== Danio rerio mthfd2 (Bifunctional methylenetetrahydrofolate dehydrogenase/cyclohydrolase, mitochondrial) [Q6GMK2] ==

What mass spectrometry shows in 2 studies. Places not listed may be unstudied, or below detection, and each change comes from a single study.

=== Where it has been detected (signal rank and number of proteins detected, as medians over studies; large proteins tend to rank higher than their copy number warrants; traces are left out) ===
PAC2 cells | rank 2600 of 6400 (1 study)
larval trunk | rank 4400 of 6800 (1 study)

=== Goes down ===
zebrafish PAC2 embryonic cell line cultured cells | day 28 (late stationary phase) vs day 4 (early exponential phase) | 4.9x (n=3)
zebrafish PAC2 embryonic cell line cultured cells | day 18 (early stationary phase) vs day 7 (mid-exponential phase) | 5.3x (n=3)